# CRYZL1 (Quinone oxidoreductase-like protein 1) in Homo sapiens (entries 1 to 259 of 519)

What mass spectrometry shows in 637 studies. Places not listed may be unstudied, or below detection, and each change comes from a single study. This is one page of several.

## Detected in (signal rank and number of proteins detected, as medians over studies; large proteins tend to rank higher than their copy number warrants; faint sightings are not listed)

• NT2-D1 cells	no. 230 of 4800 (1 study)
• myotubes	no. 640 of 4800 (1 study)
• mature monocyte-derived dendritic cells	no. 660 of 3800 (1 study)
• head and neck squamous cell carcinoma tumor	no. 1100 of 9200 (1 study)
• anterior lens capsule	no. 970 of 5500 (1 study)
• bone marrow mesenchymal stromal cells	no. 1000 of 5800 (1 study)
• synovial fibroblasts	no. 1100 of 6000 (1 study)
• monocyte-derived mature dendritic cells	no. 910 of 3900 (1 study)
• HEK293 Flp-In cells	no. 1400 of 8400 (1 study)
• mammary xenograft tumor (Homo sapiens with Mus musculus)	no. 1500 of 8100 (1 study)
• iPSC-derived midbrain progenitor cells	no. 1300 of 6700 (1 study)
• monocyte-derived mature dendritic cells (Homo sapiens with Human alphaherpesvirus 1)	no. 1200 of 3900 (1 study)
• choroid plexus organoids	no. 1500 of 6300 (1 study)
• double-positive cells	no. 1500 of 5800 (1 study)
• CD34+ bone marrow cells	no. 1200 of 4100 (1 study)
• LM2 cells	no. 1700 of 7400 (1 study)
• brain organoids (Homo sapiens with Oropouche virus)	no. 1500 of 5200 (1 study)
• neurons	no. 1600 of 5800 (1 study)
• MRC-5 cells	no. 1700 of 5900 (1 study)
• Flp-In 293 cells	no. 1900 of 7700 (1 study)
• hippocampal graft (Homo sapiens with Mus musculus)	no. 1900 of 7600 (1 study)
• MRC-5 cells (Homo sapiens with Simian adenovirus Y25 with Severe acute respiratory syndrome coronavirus 2)	no. 1700 of 5900 (1 study)
• trophectoderm-like cells	no. 2100 of 8600 (1 study)
• endometrium	no. 1400 of 4000 (1 study)
• AML blasts	no. 1800 of 5800 (2 studies, 1700 to 1900)
• testis	no. 1800 of 5700 (1 study)
• neutrophils	no. 1500 of 3900 (2 studies, 790 to 2200)
• osteoblasts	no. 2000 of 7100 (1 study)
• MCF7 and T47D cells	no. 2100 of 7400 (1 study)
• A431 cells	no. 2200 of 8000 (2 studies, 1500 to 2900)
• LX-2 cells	no. 2100 of 7300 (2 studies, 770 to 3500)
• SeAx cells	no. 1500 of 3500 (1 study)
• kidney tubulointerstitium	no. 2100 of 6800 (1 study)
• MAST109 cells	no. 2400 of 8700 (1 study)
• iPSC-derived neuronal cells	no. 2300 of 7600 (1 study)
• NCI-H929 cells	no. 2400 of 8500 (1 study)
• MD55A3 cells	no. 2300 of 7700 (1 study)
• neural stem cells	no. 2500 of 8400 (2 studies, 2300 to 2600)
• T-ALL cells	no. 2300 of 7500 (1 study)
• prefrontal cortex	no. 1900 of 5100 (2 studies, 1100 to 2700)
• DLD-1 cells	no. 2200 of 6600 (5 studies, 1100 to 2800)
• luminal progenitor cells	no. 2100 of 5800 (1 study)
• mesangial cells	no. 2300 of 6800 (1 study)
• differentiated neurons	no. 1600 of 3200 (1 study)
• placenta barrier model	no. 2300 of 7000 (1 study)
• induced neurons	no. 2300 of 6700 (4 studies, 1700 to 2900)
• iPSC-derived midbrain dopaminergic neurons	no. 2300 of 6800 (2 studies, 1800 to 2800)
• lymphoma cell lines	no. 2700 of 9100 (1 study)
• U2OS cells	no. 2300 of 6400 (13 studies, middle half 2100 to 3100)
• K562 cells	no. 2200 of 6200 (20 studies, middle half 1600 to 2900)
• KCNR cells	no. 2700 of 8700 (1 study)
• blood platelets	no. 1800 of 4100 (1 study)
• Mast97 cells	no. 2700 of 8700 (1 study)
• cancer-associated fibroblasts	no. 2300 of 6700 (2 studies, 1700 to 3000)
• glioblastoma cells	no. 2400 of 6800 (4 studies, 1900 to 4200)
• renal proximal tubular epithelial cells (Homo sapiens with BK polyomavirus)	no. 2500 of 7500 (1 study)
• HFFF-TERT fibroblasts (Homo sapiens with Human betaherpesvirus 5)	no. 2400 of 7000 (2 studies, 2200 to 2600)
• HFFF2 cells	no. 2400 of 6700 (1 study)
• renal proximal tubular epithelial cells	no. 2500 of 7500 (1 study)
• kidney tubular epithelial cells	no. 2800 of 9200 (1 study)
• BEAS-2B cells	no. 2100 of 5100 (2 studies, 1600 to 2600)
• THP-1 macrophages	no. 2200 of 5500 (4 studies, 1200 to 3500)
• white matter	no. 2400 of 6900 (1 study)
• neural progenitor cells	no. 2500 of 7300 (3 studies, 1600 to 3100)
• Caco-2 cells	no. 2500 of 7100 (2 studies, 570 to 4400)
• ovarian clear cell carcinoma cells	no. 2300 of 6100 (1 study)
• iPSC-derived neural cells	no. 2700 of 8300 (1 study)
• H1792 cells	no. 1600 of 2900 (1 study)
• giant cell tumor of bone cells	no. 2500 of 7000 (1 study)
• iPSC-derived microglia	no. 2400 of 6500 (3 studies, 2100 to 3300)
• DAOY cells	no. 2300 of 5900 (2 studies, 1800 to 2800)
• midbrain organoids	no. 2000 of 4400 (2 studies, 1500 to 2500)
• HEL92.1.7 cells	no. 2400 of 5800 (1 study)
• telencephalic organoids	no. 2400 of 5900 (1 study)
• lentoid bodies	no. 2900 of 8700 (1 study)
• germinal vesicle oocytes	no. 2400 of 6000 (1 study)
• frontal cortex	no. 2200 of 5100 (2 studies, 2100 to 2400)
• HEK293T cells	no. 2500 of 6400 (26 studies, middle half 2100 to 3200)
• osteosarcoma cells	no. 2700 of 7100 (1 study)
• H460 cells	no. 2600 of 6500 (1 study)
• LNCaP AI cells	no. 2600 of 6700 (1 study)
• left ventricle	no. 2500 of 6100 (2 studies, 2000 to 2900)
• cortical organoids	no. 2200 of 4900 (4 studies, 1700 to 2700)
• mammary epithelial and breast cancer cell lines	no. 2100 of 4300 (1 study)
• colon mucosa	no. 1800 of 3000 (1 study)
• dorsolateral prefrontal cortex	no. 1700 of 2800 (1 study)
• cerebral organoids	no. 2400 of 5700 (6 studies, 1200 to 3500)
• SNU-C5 cells (Homo sapiens with Escherichia coli)	no. 3100 of 9100 (1 study)
• sperm	no. 2300 of 5000 (4 studies, 1600 to 3000)
• skin-derived mast cells	no. 2100 of 4100 (1 study)
• JJN-3 cells	no. 3000 of 8400 (1 study)
• skin	no. 2400 of 5300 (2 studies, 1400 to 3300)
• peripheral blood mononuclear cells	no. 2600 of 6300 (3 studies, 2600 to 3100)
• platelets	no. 1900 of 3500 (3 studies, 1500 to 2400)
• dental pulp stem cells	no. 2200 of 4400 (1 study)
• pluripotent stem cell-derived neurons	no. 2100 of 4100 (1 study)
• LPS141 cells	no. 2700 of 6600 (1 study)
• T2 cells	no. 2300 of 4700 (1 study)
• DU145 cells	no. 2600 of 6200 (2 studies, 2400 to 2800)
• prostate cancer cells	no. 3300 of 9600 (1 study)
• SNU-C5 cells	no. 3000 of 8000 (1 study)
• myocardium	no. 2600 of 6000 (1 study)
• retinal pigment epithelium	no. 2800 of 7100 (1 study)
• H441 cells	no. 2900 of 7700 (2 studies, 2700 to 3200)
• foreskin fibroblasts	no. 2800 of 7200 (1 study)
• iPSC-derived astrocytes (Homo sapiens with JC polyomavirus)	no. 2900 of 7600 (1 study)
• hTERT RPE-1 cells	no. 3000 of 7800 (2 studies, 2100 to 3800)
• cultured breast cell line	no. 2800 of 6900 (1 study)
• iPSC-derived myoblasts	no. 2600 of 5700 (1 study)
• olfactory bulb	no. 2000 of 3300 (1 study)
• UT-7 cells	no. 2600 of 5900 (1 study)
• Kasumi-1 cells	no. 2300 of 4500 (3 studies, 1800 to 3800)
• RC-K8 cells	no. 3000 of 7800 (1 study)
• low-grade serous ovarian carcinoma cell lines	no. 2500 of 5500 (1 study)
• MEL202 R625G-DEG cells	no. 3000 of 7900 (1 study)
• brainstem	no. 2200 of 4000 (1 study)
• CD8+ CAR-T cells	no. 2700 of 6400 (1 study)
• fibroblasts	no. 2900 of 7000 (4 studies, 2000 to 4800)
• medulloblastoma tumor	no. 3100 of 8300 (1 study)
• JHOC-5 cells	no. 2800 of 6900 (2 studies, 2200 to 3500)
• A375 cells	no. 2900 of 7000 (6 studies, 2000 to 4000)
• THP-1 cells	no. 2600 of 5900 (11 studies, middle half 2300 to 3100)
• 1BR3-hTERT cells	no. 3000 of 7400 (1 study)
• EA.hy926 cells	no. 3000 of 7900 (2 studies, 2900 to 3200)
• microglia	no. 2900 of 7200 (1 study)
• hippocampus	no. 2200 of 4100 (2 studies, 1600 to 2800)
• mobilized peripheral blood CD34+ cells	no. 3200 of 8300 (1 study)
• prostate tumor orthograft (Homo sapiens with Mus musculus)	no. 1900 of 3100 (1 study)
• pancreatic neuroendocrine neoplasm	no. 2900 of 7000 (1 study)
• naive T cells	no. 2600 of 5400 (1 study)
• SK-MEL-147 cells	no. 3100 of 8000 (1 study)
• NCI-H1568 cells	no. 3000 of 7200 (1 study)
• iPSC-derived neurons	no. 2800 of 6600 (5 studies, 2600 to 3300)
• fibroblasts (Homo sapiens with human cytomegalovirus)	no. 2800 of 6600 (1 study)
• A673 cells	no. 2700 of 5900 (2 studies, 2500 to 2900)
• neuroepithelial stem cells	no. 2000 of 3200 (1 study)
• RPE1 cells	no. 2500 of 5100 (2 studies, 2100 to 2900)
• LGG275 astrocytoma cells	no. 2600 of 5300 (1 study)
• HCC1937 cells	no. 2200 of 4100 (1 study)
• BT-549 cells	no. 2900 of 7000 (3 studies, 2100 to 4000)
• bone marrow mesenchymal stem cells	no. 2600 of 5500 (2 studies, 2500 to 2800)
• kidney	no. 2400 of 4500 (3 studies, 2100 to 2400)
• HFFF-TERT fibroblasts (Homo sapiens with human cytomegalovirus)	no. 2700 of 5800 (1 study)
• leukemic stem/progenitor cells	no. 3100 of 7800 (1 study)
• neural stem cell spheroids	no. 1800 of 2600 (1 study)
• Merkel cell carcinoma xenograft tumor (Homo sapiens with Mus musculus)	no. 3700 of 11000 (1 study)
• T24 cells	no. 3100 of 7700 (2 studies, 3000 to 3300)
• pleura	no. 2600 of 5500 (1 study)
• endothelial cells	no. 2300 of 4300 (1 study)
• adrenal gland	no. 3000 of 6900 (2 studies, 2700 to 3200)
• Ewing sarcoma xenograft tumors (Homo sapiens with Mus musculus)	no. 2700 of 5600 (1 study)
• mature monocyte-derived dendritic cells (Homo sapiens with human herpesvirus 1)	no. 2200 of 3800 (1 study)
• umbilical vein endothelial cells	no. 2800 of 5900 (3 studies, 2700 to 3700)
• skin fibroblasts	no. 2400 of 4500 (5 studies, 1600 to 4500)
• HFF-1 cells	no. 2600 of 5400 (3 studies, 2300 to 3400)
• memory T cells	no. 2700 of 5500 (1 study)
• BLM cells	no. 3200 of 7700 (1 study)
• coronary artery smooth muscle cells	no. 2300 of 4000 (1 study)
• NALM-6 cells	no. 3300 of 8100 (1 study)
• bone marrow mesenchymal progenitor cells	no. 2200 of 3500 (1 study)
• aortic valve	no. 2300 of 3800 (1 study)
• MEG-01 cells	no. 3100 of 7300 (2 studies, 2600 to 3600)
• NBL-S cells	no. 2300 of 3900 (1 study)
• MOLM-13 cells	no. 3200 of 7600 (2 studies, 3100 to 3400)
• stem cell-derived cardiomyocyte aggregates	no. 2300 of 4000 (1 study)
• SH-SY5Y cells	no. 3200 of 7500 (11 studies, middle half 3000 to 3600)
• OCI-AML3 cells	no. 2500 of 4300 (3 studies, 2300 to 3100)
• urothelial cells	no. 3200 of 7500 (1 study)
• fibroblasts (Homo sapiens with Murine respirovirus)	no. 3200 of 7300 (1 study)
• cervical squamous cell carcinoma cells	no. 3000 of 6300 (1 study)
• GSC456 glioblastoma stem cells	no. 3100 of 7000 (1 study)
• JeKo-1 cells	no. 2800 of 5500 (1 study)
• PANC-1 cells	no. 3200 of 7200 (4 studies, 2500 to 3800)
• SET-2 cells	no. 2900 of 5900 (1 study)
• AsPC-1 cells	no. 2400 of 4000 (1 study)
• PC-3 cells	no. 3100 of 6600 (6 studies, 1900 to 4100)
• granulosa cells	no. 2800 of 5700 (1 study)
• AML cells	no. 3000 of 6200 (2 studies, 2700 to 3200)
• MV4-11 cells	no. 3100 of 6700 (4 studies, 2400 to 3300)
• urothelial cells (Homo sapiens with BK polyomavirus)	no. 3300 of 7500 (1 study)
• OPM-2 cells	no. 3400 of 8100 (1 study)
• NB1 cells	no. 3500 of 8300 (2 studies, 3400 to 3600)
• iPSC-derived cortical neurons	no. 2800 of 5500 (2 studies, 2400 to 3300)
• SaOS-2 cells	no. 3200 of 7000 (1 study)
• NIH:OVCAR-3 cells	no. 2700 of 4900 (1 study)
• embryoid bodies	no. 3300 of 7200 (1 study)
• TIG-3 cells	no. 3100 of 6700 (1 study)
• synovial membrane	no. 3200 of 7000 (1 study)
• colon	no. 2700 of 4800 (3 studies, 2600 to 4200)
• premotor cortex	no. 2300 of 3700 (1 study)
• SK-N-BE(2) cells	no. 3100 of 6600 (2 studies, 3100 to 3200)
• BJ-5ta cells	no. 3100 of 6400 (1 study)
• monocyte-derived macrophages	no. 2900 of 5700 (5 studies, 2200 to 3700)
• 293T cells	no. 3400 of 7600 (1 study)
• 293T cells (Homo sapiens with Severe acute respiratory syndrome coronavirus 2)	no. 3400 of 7600 (1 study)
• blood neutrophils	no. 2500 of 4200 (4 studies, 2300 to 2900)
• Ishikawa cells	no. 3200 of 6800 (1 study)
• OECM-1 cells	no. 3200 of 6700 (1 study)
• ME-1 cells	no. 3000 of 5800 (1 study)
• SK-MEL-28 cells	no. 4100 of 11000 (1 study)
• monocyte-derived mature dendritic cells (Homo sapiens with Human alphaherpesvirus 2)	no. 2400 of 3900 (1 study)
• AGS cells	no. 2800 of 5300 (3 studies, 2800 to 4300)
• kidney endothelial cells	no. 3600 of 8500 (1 study)
• HCT116 cells	no. 3200 of 6700 (17 studies, middle half 2600 to 3500)
• HAP1 cells	no. 3300 of 7100 (9 studies, middle half 2600 to 4300)
• HaCaT cells	no. 3400 of 7500 (4 studies, 2600 to 4500)
• right atrium	no. 2900 of 5200 (2 studies, 2700 to 3000)
• HT-29 cells	no. 3800 of 9100 (3 studies, 2000 to 6000)
• HMy2.C1R cells	no. 3500 of 7700 (1 study)
• HUVEC	no. 3400 of 7500 (4 studies, 2800 to 3800)
• mesenchymal stem cells	no. 3300 of 6900 (2 studies, 2800 to 3800)
• peripheral blood leukocytes	no. 2500 of 4100 (1 study)
• MDA-MB-231 cells	no. 3000 of 5900 (19 studies, middle half 2400 to 3300)
• iPSC-derived astrocytes	no. 3300 of 6900 (3 studies, 2300 to 3900)
• dermal lymphatic endothelial cells	no. 2700 of 4600 (1 study)
• Jurkat cells	no. 3400 of 7100 (10 studies, middle half 2900 to 3700)
• TEX cells	no. 3300 of 6800 (1 study)
• dermal fibroblasts	no. 3000 of 5700 (6 studies, 2000 to 3300)
• HL-60 cells	no. 3000 of 5600 (2 studies, 2900 to 3100)
• H1299 cells	no. 3400 of 7300 (3 studies, 2700 to 4300)
• glioma stem cells	no. 3700 of 8500 (2 studies, 3600 to 3800)
• Ewing sarcoma cells	no. 3400 of 7300 (1 study)
• brain endothelial cells	no. 3700 of 8500 (1 study)
• CD34+ hematopoietic stem/progenitor cells	no. 3400 of 7000 (1 study)
• OCI-Ly1 cells	no. 3600 of 7900 (1 study)
• medulloblastoma	no. 3500 of 7700 (2 studies, 3100 to 4000)
• A549 cells (Homo sapiens with Simian adenovirus Y25 with Severe acute respiratory syndrome coronavirus 2)	no. 3200 of 6400 (1 study)
• neuroblastoma cells	no. 2500 of 3800 (1 study)
• glioblastoma stem cells	no. 2400 of 3400 (1 study)
• WM239A cells	no. 3400 of 7200 (1 study)
• nasal mucosa	no. 2500 of 4000 (1 study)
• lung endothelial cells	no. 3700 of 8500 (1 study)
• GAMG cells	no. 3400 of 7000 (2 studies, 3100 to 3700)
• BT-474 cells	no. 3100 of 5800 (4 studies, 1900 to 3600)
• T47D cells	no. 3000 of 5600 (5 studies, 1600 to 4000)
• iPSC-derived macrophages	no. 3500 of 7200 (2 studies, 2900 to 4000)
• kidney cortex	no. 3200 of 6200 (1 study)
• SW480 cells	no. 3500 of 7400 (6 studies, 3400 to 5300)
• MOLT-4 cells	no. 3000 of 5600 (2 studies, 2200 to 3800)
• MDA-MB-468 cells	no. 3800 of 8800 (2 studies, 3400 to 4300)
• SNU-423 cells	no. 3300 of 6600 (1 study)
• esophagus	no. 3200 of 6000 (1 study)
• SW1990 cells	no. 3400 of 7000 (1 study)
• cardiac endothelial cells	no. 3800 of 8400 (1 study)
• A549-ACE2 cells	no. 3100 of 5700 (2 studies, 2900 to 3300)
• A-498 cells	no. 3500 of 7400 (1 study)
• TT cells	no. 3700 of 8100 (1 study)
• HFFF2 cells (Homo sapiens with Human betaherpesvirus 5)	no. 3400 of 6800 (1 study)
• NCI-H1975 cells	no. 3700 of 7900 (1 study)
• left atrium	no. 3000 of 5300 (1 study)
• blastocyst	no. 3100 of 5800 (1 study)
• cerebral cortex	no. 3100 of 5600 (3 studies, 2100 to 3600)
• HUVEC-CS cells	no. 3200 of 5900 (1 study)
• SK-N-BE(2)-C cells	no. 2800 of 4700 (1 study)
• SUM159PT cells	no. 3200 of 6000 (4 studies, 2500 to 3700)
• SK-MEL-239 cells	no. 2800 of 4700 (1 study)
• SK-OV-3 cells	no. 2900 of 4900 (1 study)
• BT40 cells	no. 2800 of 4600 (1 study)
• HaCaT cells (Homo sapiens with Human alphaherpesvirus 1)	no. 3400 of 6600 (1 study)